SAOUHSC_02759, DUF1307 domain-containing protein, Staphylococcus aureus

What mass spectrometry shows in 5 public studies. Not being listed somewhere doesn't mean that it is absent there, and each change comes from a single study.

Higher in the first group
* A549 cell infection environment vs TSB medium, in ciprofloxacin-resistant Staphylococcus aureus (strain NCTC 8325 background): 3.2× (n=3)
* A549 cell infection environment vs TSB medium, in ciprofloxacin-sensitive Staphylococcus aureus (strain NCTC 8325 background): 1.9× (n=3)
* monensin-resistant mutant 2 vs susceptible parent strain, in Staphylococcus aureus USA300 JE2 strains grown in Mueller-Hinton broth: 1.4× (n=2)

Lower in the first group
* 3.13 µM I16 vs DMSO, stationary phase, in Staphylococcus aureus NCTC 8325 cultures in stationary growth phase: 2.2× (n=3)

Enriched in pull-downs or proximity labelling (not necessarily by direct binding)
* 10 uM ML293 probe vs DMSO, in probe-labelled lysate of Staphylococcus aureus NCTC 8325 cells, enriched on avidin beads: 34× (n=4)
* iBynePOX probe pull-down vs DMSO control pull-down, in streptavidin pull-downs of desthiobiotin-clicked proteins from Staphylococcus aureus NCTC 8325 cells: 2.3× (n=3)